Nucleus accumbens proteome of sham-grafted 6-OHDA-lesioned mice (rows 1–508 of 1524)

C57BL/6 mice had dopaminergic neurons of the substantia nigra destroyed on one side by 6-hydroxydopamine, then one week later received a sham (vehicle) injection into the nigra. Tissue was punched from the nucleus accumbens, a ventral striatal region receiving dopaminergic input, seven days after the sham surgery.

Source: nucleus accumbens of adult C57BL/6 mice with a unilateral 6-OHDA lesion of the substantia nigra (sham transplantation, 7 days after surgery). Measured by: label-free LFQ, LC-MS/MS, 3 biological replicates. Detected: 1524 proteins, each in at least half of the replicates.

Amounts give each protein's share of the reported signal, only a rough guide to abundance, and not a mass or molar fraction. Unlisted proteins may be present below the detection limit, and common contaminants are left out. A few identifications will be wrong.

Tuba1b | 4%
Actg1 | 3.6%
Tubb4b | 3.5%
Atp1a3 | 2.4%
Dpysl2 | 2%
Gapdh | 1.9%
Ckb | 1.8%
Atp5f1b | 1.4%
Pkm | 1.3%
Ywhaz | 1.2%
Sptan1 | 1.2%
Hspa8 | 1.1%
Tubb2a | 1.1%
Ywhae | 1%
Eno2 | 1%
Mdh2 | 0.99%
Cltc | 0.93%
Plp1 | 0.92%
Calm3/Calm2/Calm1 | 0.81%
Stxbp1 | 0.77%
Sptbn1 | 0.76%
Atp5f1a | 0.73%
Syn1 | 0.73%
Ppia | 0.71%
Eno1 | 0.7%
Aco2 | 0.68%
Atp1b1 | 0.65%
Vdac1 | 0.65%
Aldoa | 0.63%
Cnp | 0.61%
Basp1 | 0.57%
Tpi1 | 0.56%
Mdh1 | 0.53%
Tuba1a/Tuba3a | 0.52%
Pebp1 | 0.51%
Tubb3 | 0.5%
Mbp | 0.5%
Ldhb | 0.49%
Glul | 0.49%
Slc25a4 | 0.48%
Syn2 | 0.46%
Gnao1 | 0.45%
Got2 | 0.44%
Hsp90aa1 | 0.44%
Abat | 0.43%
Atp6v1a | 0.42%
Stx1b | 0.41%
Got1 | 0.4%
Pgk1 | 0.39%
Gpi | 0.39%
Hba | 0.37%
Slc1a2 | 0.37%
Atp1a2 | 0.36%
Uchl1 | 0.35%
Tubb5 | 0.35%
Hk1 | 0.34%
Aldoc | 0.34%
Pgam1 | 0.34%
Cfl1 | 0.33%
Dnm1 | 0.33%
Camk2a | 0.32%
Gdi1 | 0.32%
Gnb2 | 0.32%
Uqcrc2 | 0.3%
Nsf | 0.3%
Hsp90ab1 | 0.3%
Glud1 | 0.29%
Ywhag | 0.29%
Fkbp1a | 0.29%
Tuba4a | 0.28%
Thy1 | 0.28%
Ckmt1 | 0.28%
Uqcrc1 | 0.27%
Slc1a3 | 0.27%
Eef1a1 | 0.27%
Ywhaq | 0.27%
Ncam1 | 0.26%
Hspd1 | 0.26%
Idh3a | 0.26%
Tubb4a | 0.25%
Snap25 | 0.25%
Syt1 | 0.25%
Ap2b1 | 0.25%
Ppp3ca | 0.25%
Rab3a | 0.24%
Map2 | 0.24%
Arf1/Arf3/Arf2 | 0.24%
Nefl | 0.24%
Snca | 0.23%
Ina | 0.23%
Crmp1 | 0.23%
Nefm | 0.23%
Gnb1 | 0.23%
H4c1 | 0.23%
Ywhab | 0.22%
Atp6v1b2 | 0.22%
Dync1h1 | 0.22%
Gpm6a | 0.22%
Gnai2 | 0.2%
Sod1 | 0.2%
Gdi2 | 0.19%
Alb | 0.19%
Slc25a3 | 0.19%
Vcp | 0.19%
Actbl2 | 0.19%
Vamp2 | 0.18%
Vdac2 | 0.18%
Pacsin1 | 0.18%
Cntn1 | 0.17%
Ndrg2 | 0.17%
Prdx6 | 0.17%
Vsnl1 | 0.17%
Tnr | 0.17%
Map1a | 0.17%
Map6 | 0.17%
Prdx5 | 0.17%
Ap2a1 | 0.17%
Atp6v0a1 | 0.16%
Mtco2 | 0.16%
Myh10 | 0.16%
Pdhb | 0.16%
Hist1h2bp/H2bc12/H2bc4/… | 0.15%
Uba1 | 0.15%
Cs | 0.15%
Ppp2r1a | 0.15%
Atp6v0d1 | 0.15%
Ndufs1 | 0.15%
Nme1 | 0.15%
Atp5pd | 0.15%
Cd81 | 0.15%
Tkt | 0.14%
Cox4i1 | 0.14%
Acat1 | 0.14%
Gstp1/Gstp2 | 0.14%
Pdha1 | 0.14%
Gstm1 | 0.14%
Slc25a12 | 0.14%
Arhgdia | 0.14%
Cox6b1 | 0.14%
Cycs | 0.14%
Syp | 0.14%
Atp5po | 0.14%
Prdx1 | 0.14%
Hspa4 | 0.14%
Map1b | 0.14%
Slc25a5 | 0.14%
Atp6v1e1 | 0.14%
Ldha | 0.14%
Ncdn | 0.14%
Rab6b | 0.13%
Crym | 0.13%
H2ac12/H2aj/H2ac15/… | 0.13%
Hnrnpa2b1 | 0.13%
Septin7 | 0.13%
Mif | 0.13%
Atp2b1 | 0.13%
Ube2v1 | 0.13%
Pygb | 0.13%
Camk2b | 0.13%
Ank2 | 0.13%
Slc6a11 | 0.12%
Sh3gl2 | 0.12%
Ca2 | 0.12%
Snap91 | 0.12%
Sucla2 | 0.12%
Aldh5a1 | 0.12%
Epb41l3 | 0.12%
Ywhah | 0.12%
Pcsk1n | 0.12%
Atp1a1 | 0.12%
Napb | 0.12%
Pfkm | 0.12%
Calb2 | 0.12%
Dld | 0.12%
Sdha | 0.11%
Mapt | 0.11%
Rab3c | 0.11%
Actn1 | 0.11%
Gad2 | 0.11%
Hnrnpk | 0.11%
Hspa9 | 0.11%
Gda | 0.11%
Stip1 | 0.1%
Atp1b2 | 0.1%
Hpca | 0.1%
Vdac3 | 0.1%
Rac1/Rac3/Rac2 | 0.1%
Atp6v1g2 | 0.1%
Mapk1 | 0.099%
Ndufv1 | 0.099%
Rtn1 | 0.098%
Bcan | 0.097%
Vat1l | 0.097%
Septin6 | 0.096%
Pdxk | 0.093%
Pfkp | 0.093%
Dnm1l | 0.092%
Synj1 | 0.092%
Ppp1r1b | 0.091%
Ap2m1 | 0.091%
Atp6v1h | 0.09%
Pdia3 | 0.09%
Acot7 | 0.089%
Atp2a2 | 0.088%
Cox5a | 0.088%
Rps27a/Uba52/Ubb/… | 0.087%
Prdx2 | 0.087%
Tppp | 0.086%
Qdpr | 0.085%
Ndufa4 | 0.084%
Pgm1 | 0.084%
Dlat | 0.084%
Hspe1 | 0.083%
Rab2a | 0.083%
Cand1 | 0.082%
Gap43 | 0.082%
Ap2a2 | 0.082%
Fscn1 | 0.082%
Cisd1 | 0.082%
Rab14 | 0.082%
Sncb | 0.081%
Amph | 0.081%
Rab1b | 0.08%
Psap | 0.08%
Septin5 | 0.08%
Tomm70 | 0.079%
Hint1 | 0.079%
Sod2 | 0.079%
Dbi | 0.078%
Capza2 | 0.078%
Rtn3 | 0.077%
Idh3g | 0.077%
Eef1a2 | 0.077%
Nfasc | 0.077%
Rab7a | 0.077%
Ahcyl1 | 0.077%
Rtn4 | 0.076%
Wdr1 | 0.076%
Bin1 | 0.076%
Hspa5 | 0.074%
Prkar2b | 0.074%
Pde1b | 0.074%
Fh | 0.074%
Dpysl5 | 0.073%
Ogdh | 0.073%
Atp5f1c | 0.073%
Eef2 | 0.073%
Slc6a1 | 0.072%
Cyc1 | 0.072%
Immt | 0.072%
Sirt2 | 0.072%
Npepps | 0.071%
Mog | 0.071%
Atp5f1d | 0.07%
Camkv | 0.07%
Cap1 | 0.069%
Atl1 | 0.069%
Tpm3 | 0.069%
Pfn1 | 0.069%
Rhoa | 0.068%
Otub1 | 0.068%
Cplx2 | 0.067%
Atp6v1c1 | 0.066%
Uqcrfs1 | 0.066%
Hspa12a | 0.066%
Ppp3r1 | 0.066%
Pura | 0.066%
Atp2b2 | 0.064%
Ppp1cb | 0.063%
Usp5 | 0.063%
Gpd2 | 0.062%
Ppp2ca | 0.062%
Cox7a2 | 0.062%
Sv2b | 0.061%
Igsf8 | 0.061%
Tufm | 0.061%
Dnajc5 | 0.06%
Slc12a5 | 0.059%
Hspa4l | 0.059%
Map2k1 | 0.059%
Pfn2 | 0.059%
Sv2a | 0.059%
Canx | 0.059%
Actr3 | 0.058%
Hpcal4 | 0.058%
Akap5 | 0.058%
Cox6c | 0.058%
Ddah1 | 0.057%
Ggt7 | 0.057%
Hsph1 | 0.057%
Slc25a11 | 0.057%
Gpm6b | 0.056%
Septin11 | 0.056%
Tagln3 | 0.055%
Cct2 | 0.055%
Cadps | 0.055%
Septin3 | 0.055%
Gng2 | 0.055%
Ndufa10 | 0.055%
Add1 | 0.054%
Penk | 0.054%
Gstm5 | 0.053%
Prkcg | 0.053%
Hnrnpa3 | 0.053%
Cyb5b | 0.052%
Slc3a2 | 0.052%
Nptn | 0.052%
Sfxn3 | 0.052%
Ndufs6 | 0.052%
Park7 | 0.051%
Plcb1 | 0.051%
Myo5a | 0.05%
Atp5pb | 0.05%
Uqcrh | 0.05%
Cbr1 | 0.05%
Ndufs3 | 0.05%
Ran | 0.05%
Marcks | 0.05%
Dlst | 0.049%
Lsamp | 0.049%
Alcam | 0.048%
Aldh2 | 0.048%
Ahcy | 0.048%
Atp5me | 0.048%
Apoe | 0.047%
Actr2 | 0.047%
Cyrib | 0.047%
Napg | 0.047%
Cadm3 | 0.047%
Uqcr10 | 0.046%
Hprt1 | 0.046%
Csrp1 | 0.046%
Pde2a | 0.046%
Ly6h | 0.046%
Fasn | 0.046%
Bsn | 0.045%
Scrn1 | 0.045%
Pcp4 | 0.045%
Prdx3 | 0.045%
Atp6v1d | 0.044%
Rab5a | 0.044%
Sdhb | 0.044%
Mtch2 | 0.044%
Nrgn | 0.044%
Prkacb | 0.044%
Cct8 | 0.044%
Dpp6 | 0.044%
Ppp1r7 | 0.044%
Scg2 | 0.043%
Dpysl3 | 0.043%
Ndufv2 | 0.043%
Slc25a22 | 0.043%
Anxa5 | 0.043%
Oxct1 | 0.043%
Atp5mf | 0.042%
Ube2n | 0.042%
Vps35 | 0.042%
Stx1a | 0.042%
Asrgl1 | 0.042%
Dnm3 | 0.041%
Aak1 | 0.041%
Arpc1a | 0.041%
Akr1a1 | 0.041%
Palm | 0.041%
Npm1 | 0.041%
Pde10a | 0.041%
Rplp2 | 0.041%
Uqcrb | 0.041%
Slc32a1 | 0.04%
Gng7 | 0.04%
Ptges3 | 0.04%
Gad1 | 0.04%
Negr1 | 0.04%
Ndufa9 | 0.039%
Rab11b/Rab11a | 0.039%
Suclg1 | 0.039%
Sirpa | 0.039%
Rap1b | 0.039%
Pea15 | 0.038%
Skp1 | 0.038%
Opa1 | 0.038%
Slc2a3 | 0.038%
Cotl1 | 0.038%
Septin8 | 0.038%
Atp5pf | 0.038%
Hnrnpu | 0.037%
Cyfip2 | 0.037%
Calr | 0.037%
Gls | 0.037%
Phf24 | 0.037%
Pfkl | 0.037%
Gatd3 | 0.037%
Mag | 0.037%
Dctn2 | 0.036%
Anxa6 | 0.036%
Hadha | 0.036%
Fabp5 | 0.036%
Cct3 | 0.036%
Ndufs2 | 0.036%
Ptprz1 | 0.035%
Rab4a | 0.035%
Ndufb10 | 0.035%
Ak1 | 0.035%
Hras | 0.035%
Cct5 | 0.034%
Myl12b/Myl9 | 0.034%
Prkcb | 0.034%
Gnaq | 0.034%
Napa | 0.034%
Pitpna | 0.034%
St13 | 0.034%
Syngr1 | 0.034%
Gnai1 | 0.034%
Nefh | 0.034%
Dstn | 0.033%
Aldh1l1 | 0.033%
Coro1a | 0.033%
Hnrnpl | 0.033%
Dmxl2 | 0.032%
Ntm | 0.032%
Hnrnph1 | 0.032%
Prrt2 | 0.032%
Arpc4 | 0.032%
Pafah1b1 | 0.032%
Dlg4 | 0.032%
Pgrmc1 | 0.032%
Sh3glb2 | 0.032%
Calb1 | 0.032%
Fabp3 | 0.031%
Cdc42 | 0.031%
Tanc2 | 0.031%, detected in 2 of 3
Hnrnpd | 0.031%
Rala | 0.031%
Gnaz | 0.031%
Cct4 | 0.031%
Pc | 0.031%
Cct7 | 0.031%
Cox5b | 0.031%
Add2 | 0.031%
Ctbp1 | 0.031%
Nsfl1c | 0.031%
Lgi1 | 0.031%
Plec | 0.03%
Pcbp1 | 0.03%
Etfa | 0.03%
Rhob | 0.03%
Nme2 | 0.03%
Sfxn5 | 0.03%
Eif4a1 | 0.03%
Esd | 0.029%
Cct6a | 0.029%
Acsl6 | 0.029%
Dbn1 | 0.029%
Ap1b1 | 0.029%
Capzb | 0.029%
Rpsa | 0.029%
Atp5mg | 0.029%
Rab10 | 0.029%
Cd47 | 0.029%
Acly | 0.028%
Kpnb1 | 0.028%
Cadm2 | 0.028%
Aldh6a1 | 0.028%
Baiap2 | 0.028%
Nipsnap1 | 0.028%
Smpd3 | 0.028%
Acadl | 0.028%
Phyhipl | 0.028%
Phb1 | 0.028%
Eef1g | 0.027%
Gmpr | 0.027%
Akr1b1 | 0.027%
Letm1 | 0.027%
Hsp90b1 | 0.027%
Atp8a1 | 0.027%
Ndufs5 | 0.027%
L1cam | 0.027%
Pdxp | 0.027%
Gfap | 0.027%
Arpc2 | 0.026%
Stmn1 | 0.026%
Epb41l1 | 0.026%
Idh2 | 0.026%
Prkar2a | 0.026%
Kcnab2 | 0.026%
Naca | 0.026%
Dpysl4 | 0.026%
Matr3 | 0.026%
Ap2s1 | 0.026%
Gja1 | 0.026%
Cadm1 | 0.026%
Slc4a4 | 0.026%
Bpnt1 | 0.026%
Lancl2 | 0.026%
Phb2 | 0.025%
Rack1 | 0.025%
Pafah1b2 | 0.025%
Cntnap1 | 0.025%
Cltb | 0.025%
Sars1 | 0.025%
Nckap1 | 0.025%
Ndufs4 | 0.025%
Ncald | 0.024%
Fxyd6 | 0.024%
Ppp2r2a | 0.024%
Efhd2 | 0.024%
Rab1a | 0.024%
Ctnna2 | 0.024%

Presynaptic proteins such as synapsin-1, synapsin-2, syntaxin-1B and Stxbp1 sit fairly high in the list, and myelin proteins rank somewhat lower than in fibre-rich regions. Hemoglobin beta reflects blood in the tissue.